Title: RPRD1B (Regulation of nuclear pre-mRNA domain-containing protein) in Equus caballus

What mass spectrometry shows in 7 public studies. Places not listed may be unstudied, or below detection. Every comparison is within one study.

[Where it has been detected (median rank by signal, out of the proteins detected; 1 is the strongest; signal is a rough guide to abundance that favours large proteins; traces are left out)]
* endometrium — rank 690 of 2000 (1 study)
* superficial digital flexor tendon — rank 1700 of 4600 (1 study)
* articular cartilage — rank 1600 of 3000 (1 study)
* myofibroblasts — rank 1700 of 3200 (1 study)
* left atrium — rank 1700 of 3100 (3 studies, 1600 to 2400)
* common digital extensor tendon — rank 2000 of 3800 (1 study)
* deep digital flexor tendon — rank 2100 of 3900 (1 study)
* right atrium — rank 2200 of 3900 (2 studies, 1900 to 2400)
* right ventricle — rank 2400 of 4600 (1 study)
* left ventricle — rank 2200 of 3600 (2 studies, 1700 to 2600)